# Caenorhabditis elegans sth-1 Novel protein [G5ECQ4]

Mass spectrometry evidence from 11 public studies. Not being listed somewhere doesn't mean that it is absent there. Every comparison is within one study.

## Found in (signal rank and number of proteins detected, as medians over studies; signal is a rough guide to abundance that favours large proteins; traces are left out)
- whole body; rank 2400 of 5100 (4 studies, 2300 to 3300)
- young adult; rank 2900 of 5400 (1 study)
- whole organism; rank 2500 of 3800 (3 studies, 1400 to 3000)
- whole animal; rank 3500 of 5500 (2 studies, 3000 to 3900)

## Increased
- day 6 vs day 0, wild type, in insoluble protein aggregates from Caenorhabditis elegans: 1.7x (n=3)
- 200 µg/mL silica nanoparticles vs water mock control, in whole 4-day-old adult Caenorhabditis elegans EG1285 unc-47p::GFP GABAergic reporter worms: 1.6x (n=6)

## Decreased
- day 15 vs day 1 of adulthood, wild type, in whole adult C. elegans worms: 1.9x (n=4)